**Rcor2, REST corepressor 2 in Rattus norvegicus**

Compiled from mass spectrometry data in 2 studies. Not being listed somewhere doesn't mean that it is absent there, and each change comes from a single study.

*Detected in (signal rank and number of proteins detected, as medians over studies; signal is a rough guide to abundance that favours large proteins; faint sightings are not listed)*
  heart primordium; no. 1300 of 7200 (1 study)
  primitive heart tube; no. 2500 of 7100 (1 study)
  INS-1E cells; no. 3600 of 10000 (1 study)

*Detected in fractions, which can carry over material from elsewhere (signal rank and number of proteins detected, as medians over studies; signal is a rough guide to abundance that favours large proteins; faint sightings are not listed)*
  INS-1E cells, nucleus; no. 1400 of 9300 (1 study)
  INS-1E cells, membranes; no. 2400 of 9300 (1 study)

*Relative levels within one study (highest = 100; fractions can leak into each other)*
  fractions of INS-1E cells: nucleus 100, membranes 36, whole 23, cytoplasm 9

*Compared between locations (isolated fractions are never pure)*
  cytoplasm vs total lysate — Rattus norvegicus INS-1E cells — 3.5-fold lower (n=3)
  nucleus vs total lysate — Rattus norvegicus INS-1E cells — 4.1-fold higher (n=3)